# pckA – Phosphoenolpyruvate carboxykinase (ATP), Yersinia pestis [Q8ZJG9]

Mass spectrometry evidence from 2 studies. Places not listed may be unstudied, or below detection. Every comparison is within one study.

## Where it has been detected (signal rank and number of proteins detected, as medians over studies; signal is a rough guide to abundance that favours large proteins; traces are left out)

* flea proventriculus (Yersinia pestis with Xenopsylla cheopis) | no. 89 of 1300 (1 study)
* cultured cells | no. 360 of 1600 (1 study)

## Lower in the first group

* hdfR deletion vs wild type, grown at 37 °C [Yersinia pestis KIM10+ grown in LB broth at 37 °C to mid-exponential phase]: 2.1× (n=5)